# Sus scrofa XP_003127107.1 – heat shock protein beta-6

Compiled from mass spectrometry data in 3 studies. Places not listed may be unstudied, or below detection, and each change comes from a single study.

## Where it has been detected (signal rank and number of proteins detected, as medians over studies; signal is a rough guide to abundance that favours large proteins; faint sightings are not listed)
skeletal muscle [no. 110 of 1800 (2 studies, 93 to 120)]
skeletal muscle (upper arm) [no. 100 of 1600 (1 study)]
skeletal muscle (thigh) [no. 110 of 1700 (1 study)]
triceps brachii muscle [no. 120 of 950 (1 study)]
heart [no. 170 of 1300 (2 studies, 150 to 180)]
biceps femoris muscle [no. 160 of 910 (1 study)]
muscle satellite cells [no. 650 of 2700 (1 study)]

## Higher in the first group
differentiated vs proliferating, DMD [satellite cells isolated from skeletal muscle of 3-day-old pigs and expanded in culture]: 1.8× (n=4)
DMD exon 52 deletion vs wild type, 4 months old [skeletal muscle of domestic pigs]: 2.3× (n=4)

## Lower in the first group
DMD exon 52 deletion vs wild type, younger than 1 week [skeletal muscle of domestic pigs]: 1.9× (n=4)